CACNA2D2 – Voltage-dependent calcium channel subunit alpha-2/delta-2 in Homo sapiens

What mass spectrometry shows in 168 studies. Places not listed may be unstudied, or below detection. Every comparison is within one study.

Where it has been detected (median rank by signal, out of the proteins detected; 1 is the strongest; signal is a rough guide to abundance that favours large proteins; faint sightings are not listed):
- TT cells — no. 320 of 8100 (1 study)
- mammary xenograft tumor (Homo sapiens with Mus musculus) — no. 410 of 8100 (1 study)
- Merkel cell carcinoma xenograft tumor (Homo sapiens with Mus musculus) — no. 790 of 11000 (1 study)
- COR-L24 cells — no. 930 of 8500 (1 study)
- cortical organoids — no. 840 of 4900 (3 studies, 790 to 4200)
- perirhinal cortex — no. 850 of 4900 (1 study)
- right atrium — no. 940 of 5200 (2 studies, 790 to 1100)
- iPSC-derived neuronal cells — no. 1200 of 7600 (1 study)
- iPSC-derived neural cells — no. 1300 of 8300 (1 study)
- medulloblastoma tumor — no. 1300 of 8300 (1 study)
- right atrial appendage — no. 1000 of 3900 (1 study)
- prefrontal cortex — no. 1600 of 8500 (1 study)
- medulloblastoma — no. 1600 of 7700 (2 studies, 1300 to 1800)
- cerebellum — no. 1200 of 3700 (5 studies, 840 to 1700)
- temporal cortex — no. 1300 of 4800 (2 studies, 720 to 2000)
- KCNR cells — no. 1800 of 8700 (1 study)
- cerebral organoids — no. 1600 of 6100 (7 studies, 1000 to 4000)
- cerebrospinal fluid — no. 740 of 1300 (6 studies, 500 to 940)
- bronchoalveolar lavage fluid — no. 1400 of 4600 (1 study)
- cardiac organoids — no. 1600 of 5200 (2 studies, 510 to 2600)
- midbrain organoids — no. 1500 of 4400 (2 studies, 790 to 2100)
- pancreatic islets — no. 1900 of 6900 (1 study)
- brain organoids (Homo sapiens with Oropouche virus) — no. 1700 of 5200 (1 study)
- iPSC-derived cortical neurons — no. 1800 of 5500 (2 studies, 790 to 2900)
- cerebral cortex — no. 1900 of 5500 (4 studies, 990 to 2200)
- anterior lens capsule — no. 1800 of 5500 (1 study)
- Purkinje cells — no. 1500 of 3400 (1 study)
- CA1 region of hippocampus — no. 1800 of 5300 (1 study)
- medulla oblongata — no. 1400 of 2900 (1 study)
- NT2-D1 cells — no. 1800 of 4800 (1 study)
- meningioma — no. 1200 of 2100 (1 study)
- SH-SY5Y cells — no. 2300 of 7100 (11 studies, middle half 1900 to 2800)
- white matter — no. 2300 of 6900 (1 study)
- MAST109 cells — no. 2600 of 8700 (1 study)
- left atrium — no. 2100 of 5300 (1 study)
- naive pluripotent stem cells — no. 1900 of 4300 (1 study)
- iPSC-derived cardioids — no. 2000 of 4600 (1 study)
- NBL-S cells — no. 1900 of 3900 (1 study)
- sperm — no. 2200 of 5000 (5 studies, 1500 to 2600)
- entorhinal cortex — no. 2200 of 4800 (1 study)
- BE(2)-C cells — no. 2800 of 7400 (1 study)
- NCI-H660 cells — no. 3100 of 9500 (1 study)
- hESC-derived organoids — no. 2700 of 7200 (1 study)
- induced neurons — no. 2700 of 6700 (4 studies, 1500 to 4000)
- substantia nigra — no. 2300 of 5000 (2 studies, 1600 to 3000)
- middle temporal gyrus — no. 1900 of 3200 (1 study)
- 2-cell embryo — no. 2600 of 6100 (1 study)
- CD3+ T cells — no. 1900 of 3100 (1 study)
- germinal vesicle oocytes — no. 2600 of 6000 (1 study)
- brainstem — no. 2100 of 4000 (1 study)
- H9 embryonic stem cells — no. 2300 of 4600 (1 study)
- dorsolateral prefrontal cortex — no. 1800 of 2800 (1 study)
- olfactory bulb — no. 2000 of 3300 (1 study)
- PeTa cells — no. 2100 of 3700 (1 study)
- hippocampus — no. 2400 of 4800 (3 studies, 2300 to 3200)
- iPSC-derived dopaminergic neurons — no. 3300 of 8800 (1 study)
- lung — no. 3100 of 7300 (4 studies, 2000 to 4000)
- sensorimotor cortex — no. 2000 of 3200 (1 study)
- iPSC-derived midbrain dopaminergic neurons — no. 3000 of 6800 (2 studies, 2800 to 3200)
- mitral valve — no. 2000 of 3000 (1 study)
- Mast97 cells — no. 3400 of 8700 (1 study)
- pancreatic neuroendocrine neoplasm — no. 3100 of 7000 (1 study)
- temporal artery — no. 2400 of 4200 (1 study)
- SK-N-BE(2) cells — no. 3300 of 7600 (1 study)
- iPSC-derived neurons — no. 3300 of 7500 (4 studies, 1300 to 4900)
- stem cell-derived cerebral organoids — no. 2800 of 5600 (1 study)
- left ventricle — no. 2900 of 5600 (2 studies, 2400 to 3300)
- NB1 cells — no. 3500 of 8300 (2 studies, 1600 to 5400)
- premotor cortex — no. 2400 of 3700 (1 study)
- stem cell-derived islets — no. 2700 of 4700 (1 study)
- parietal cortex — no. 2400 of 3700 (1 study)
- occipital cortex — no. 2500 of 3800 (1 study)
- high-grade glioma — no. 2800 of 4600 (1 study)
- testis — no. 3300 of 5700 (1 study)
- occipital artery — no. 2900 of 4200 (1 study)
- induced pluripotent stem cells — no. 4000 of 7900 (10 studies, middle half 3400 to 4800)
- HAP1 cells — no. 3800 of 7100 (9 studies, middle half 3400 to 4100)
- iPSC-derived cardiac cells — no. 3800 of 6800 (1 study)
- trophectoderm-like cells — no. 4300 of 8600 (1 study)
- embryoid bodies — no. 4500 of 9500 (1 study)
- blastocyst — no. 3500 of 5800 (1 study)
- iPSC-derived cardiomyocytes — no. 3800 of 6500 (3 studies, 3300 to 4400)
- brain — no. 3300 of 5100 (2 studies, 2600 to 4000)
- HCT116 cells — no. 4300 of 8300 (3 studies, 2300 to 5300)
- hippocampal graft (Homo sapiens with Mus musculus) — no. 4300 of 7600 (1 study)
- embryonic stem cells — no. 4400 of 8100 (4 studies, 3700 to 4600)
- interventricular septum — no. 3600 of 5400 (1 study)
- neural stem cells — no. 4500 of 8400 (2 studies, 4400 to 4700)
- telencephalic organoids — no. 3800 of 5900 (1 study)
- OVCAR-3 cells — no. 4300 of 7300 (1 study)
- pluripotent stem cells — no. 3900 of 5600 (1 study)
- thoracic aorta — no. 4700 of 6800 (1 study)
- Huh7 cells — no. 4900 of 7200 (1 study)
- A375 cells — no. 5600 of 9000 (1 study)
- T-REx-293 cells — no. 5800 of 8900 (1 study)
- foreskin fibroblasts — no. 5900 of 9000 (1 study)

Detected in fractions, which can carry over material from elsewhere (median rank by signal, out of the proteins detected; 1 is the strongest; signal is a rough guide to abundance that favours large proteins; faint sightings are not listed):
- SH-SY5Y cells, cell surface — no. 120 of 2300 (1 study)
- angular gyrus, sarkosyl-insoluble fraction — no. 460 of 7500 (1 study)
- NBL-S cells, plasma membrane — no. 430 of 4800 (1 study)
- amniotic fluid, extracellular vesicles — no. 480 of 4100 (2 studies, 330 to 640)
- white matter, extracellular vesicles — no. 520 of 3500 (1 study)
- retina, RIPA buffer extract — no. 680 of 4600 (1 study)
- SH-SY5Y cells, mitochondria — no. 540 of 3000 (1 study)
- hippocampus, RIPA buffer extract — no. 670 of 4200 (1 study)
- NB-EBC1 cells, plasma membrane — no. 770 of 5000 (1 study)
- SK-N-BE(2)-C cells, plasma membrane — no. 860 of 4900 (1 study)
- HEK293T cells, extracellular vesicles — no. 920 of 4200 (1 study)
- neuroblastoma xenograft, plasma membrane — no. 1000 of 4300 (1 study)
- spinal cord, synaptoneurosomes — no. 1200 of 5500 (1 study)
- angular gyrus, Sarkosyl-soluble fraction — no. 1100 of 4000 (1 study)

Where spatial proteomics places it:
- plasma membrane — U2OS cells, HEK293 cells, iNeurons

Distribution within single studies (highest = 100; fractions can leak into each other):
- embryoid bodies 100, embryonic stem cells 66, foreskin fibroblasts 37
- TT cells 100, COR-L24 cells 35, KYSE-270 cells 1, SU.86.86 cells 1

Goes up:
- term vs second trimester gestation — extracellular vesicles isolated from human amniotic fluid — 1.7× (n=6)
- day 70 vs day 0 of differentiation — human cerebral organoids derived from stem cells — 1.8× (n=4)
- day 120 vs day 0 of differentiation — human cerebral organoids derived from stem cells — 1.9× (n=4)
- cortical organoids (BrainPhys medium) vs undifferentiated iPSCs — 10-week cortical organoids differentiated from human induced pluripotent stem cells vs human induced pluripotent stem cells (UCLiOO017-A-1 line) — 2.5× (n=3)
- 14 days of differentiation (PBS) vs undifferentiated — human neural stem cells differentiated in culture for 14 days vs human neural stem cells in culture — 2.9× (n=3)
- embryoid body differentiation vs undifferentiated stem cells — embryoid bodies differentiated from human H9 embryonic stem cells vs human H9 embryonic stem cells — 1.5× (n=3)
- chronic heat stress 39 °C for 4 days vs 37 °C, Hsp90β knockout — human HEK293T cells — 1.8× (n=3)
- TSPAN2 overexpression vs CD63 overexpression — extracellular vesicles from human HEK-293T cells — 2.1× (n=3)
- LYSET knockout vs wild type — lysosomes purified from human HEK293T cells — 2.6× (n=3)
- day 1 vs day 0 of neuronal differentiation — H9 human embryonic stem cells differentiating into induced neurons by NGN2 induction — 1.3× (n=2)
- day 2 vs day 0 of neuronal differentiation — H9 human embryonic stem cells differentiating into induced neurons by NGN2 induction — 1.4× (n=2)
- day 8 vs day 0 of neuronal differentiation — H9 human embryonic stem cells differentiating into induced neurons by NGN2 induction — 1.6× (n=2)
- day 10 vs day 0 of neuronal differentiation — H9 human embryonic stem cells differentiating into induced neurons by NGN2 induction — 1.6× (n=2)
- day 12 vs day 0 of neuronal differentiation — H9 human embryonic stem cells differentiating into induced neurons by NGN2 induction — 1.5× (n=2)
- day 14 of neuronal induction vs undifferentiated iPSCs — human iPSC-derived cells carrying doxycycline-inducible NGN2, cultured feeder-free — 2.7× (n=3)
- day 14 of neuronal differentiation vs undifferentiated iPSCs — human KOLF2.1J iPSCs differentiated into neurons in culture — 1.7× (n=5)
- day 21 of neuronal differentiation vs undifferentiated iPSCs — human KOLF2.1J iPSCs differentiated into neurons in culture — 3.1× (n=5)
- day 28 of neuronal differentiation vs undifferentiated iPSCs — human KOLF2.1J iPSCs differentiated into neurons in culture — 3.3× (n=5)
- day 34 vs day 22 of differentiation — kidney organoids differentiated from human induced pluripotent stem cells — 4.4× (n=3)
- day 15 of differentiation vs day 0, wild type — human LUHMES cells differentiated towards neurons in culture — quantified only in WT day 15 (n=3)
- ALKAL2 with lorlatinib vs ALKAL2 alone, 24 h — human NB1 neuroblastoma cells — 1.4× (n=2)
- retinoic acid (7 days) vs vehicle — human SH-SY5Y neuroblastoma cells — quantified only in RA 7 d (n=3)
- differentiated vs undifferentiated, wild type — human SH-SY5Y neuroblastoma cells — 4.8× (n=3)
- retinoic acid in 10% FBS for 6 days vs undifferentiated — human SH-SY5Y neuroblastoma cells — 4.8× (n=3)
- retinoic acid then retinoic acid plus TPA in 10% FBS for 6 days vs undifferentiated — human SH-SY5Y neuroblastoma cells — 2.5× (n=3)
- retinoic acid in 3% FBS for 6 days vs undifferentiated — human SH-SY5Y neuroblastoma cells — 4.9× (n=3)
- retinoic acid then retinoic acid plus TPA in 3% FBS for 6 days vs undifferentiated — human SH-SY5Y neuroblastoma cells — 2.3× (n=3)
- differentiation for 10 days vs undifferentiated, wild type — human SH-SY5Y neuroblastoma cells — 3.4× (n=3)

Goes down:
- 120 days of differentiation vs undifferentiated stem cells — human neocortex-derived neuroepithelial stem cell cultures — 2.1× (n=2)
- 10 µM DUBTAC A1 (48 h) vs DMSO — human Huh7 cells — 2× (n=3)
- induced hepatocytes vs iPSCs, both control — induced hepatocytes differentiated from human iPSCs in culture vs human induced pluripotent stem cells — quantified only in iPSC control (n=5)
- day 60 vs day 5 of maturation, wild type — human iPSC-derived cardiomyocytes — 9.8× (n=3)
- day 60 vs day 5 of maturation, cTnC D65A mutant — human iPSC-derived cardiomyocytes — 2.1× (n=3)
- iPSC-derived endothelial cells (day 21) vs undifferentiated iPSCs — human iPSC-derived endothelial cells vs human induced pluripotent stem cells — quantified only in iPSC (n=3)
- day 3 of neuronal differentiation vs undifferentiated iPSCs — human KOLF2.1J iPSCs differentiated into neurons in culture — 1.6× (n=5)
- day 7 of neuronal differentiation vs undifferentiated iPSCs — human KOLF2.1J iPSCs differentiated into neurons in culture — 1.5× (n=5)
- day 11 of differentiation vs day 0 iPSCs — human Ff-I01 iPSCs differentiated into hepatocyte-like cells in 2D culture — 2× (n=3)
- day 13 of differentiation vs day 0 iPSCs — human Ff-I01 iPSCs differentiated into hepatocyte-like cells in 2D culture — 2.1× (n=3)
- day 17 of differentiation vs day 0 iPSCs — human Ff-I01 iPSCs differentiated into hepatocyte-like cells in 2D culture — 2.3× (n=2)
- day 21 of differentiation vs day 0 iPSCs — human Ff-I01 iPSCs differentiated into hepatocyte-like cells in 2D culture — 2.5× (n=3)
- lung tumor vs normal tumor-adjacent tissue — lung tissue of non-small cell lung cancer patients — 2.9× (n=25)
- VZV infection (48 h) vs uninfected — human SK-N-BE2 neuroblastoma cells — 1.5× (n=12)
- 4 days vs 0 min of differentiation — human pluripotent stem cells differentiating into cerebral organoids — 1.4× (n=4)
- day 60 vs day 40 — intact dorsal forebrain-enriched telencephalic organoids grown from human H9 embryonic stem cells — 1.4× (n=3)
- 1 nM R1881 for 28 h vs DMSO — human VCaP prostate cancer cells after 2 days in hormone-deprived medium — 1.5× (n=3)

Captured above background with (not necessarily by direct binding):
- full-length MAGOH pull-down vs anti-FLAG control — anti-FLAG pull-downs from human HEK-293 cells — quantified only in MAGOH full length (n=3)

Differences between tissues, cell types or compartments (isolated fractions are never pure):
- density fraction 4 (endo-lysosomal-enriched EVs) vs fraction 1 (plasma membrane-enriched EVs) — extracellular vesicles isolated by density gradient from postmortem brain tissue of individuals with Alzheimer's disease — 5.6× lower (n=8)
- density fraction 8 vs fraction 1 — extracellular vesicles isolated by density gradient from postmortem brain tissue of individuals with Alzheimer's disease — 6.4× lower (n=5)
- membrane/organelle fraction vs cytosol, resting cells — Homo sapiens CD4+ T cells — 2.4× lower (n=3)
- foreskin fibroblasts vs H9 embryonic stem cells — Homo sapiens — 1.7× lower (n=3)
- HUVECs vs iPSCs — Homo sapiens — quantified only in iPSC (n=3)
- islets vs exocrine tissue, non-pregnant — Homo sapiens — 5.7× higher (n=6)